Danio rerio anxa2b, Annexin

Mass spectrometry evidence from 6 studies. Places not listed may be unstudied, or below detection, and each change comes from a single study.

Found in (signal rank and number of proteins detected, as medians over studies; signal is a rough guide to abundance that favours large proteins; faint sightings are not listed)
- gut [rank 52 of 480 (1 study)]
- larva [rank 720 of 6000 (1 study)]
- liver [rank 330 of 700 (1 study)]
- larval trunk [rank 1000 of 5700 (1 study)]
- gastrointestinal tract [rank 660 of 1700 (1 study)]
- sperm [rank 1400 of 4700 (1 study)]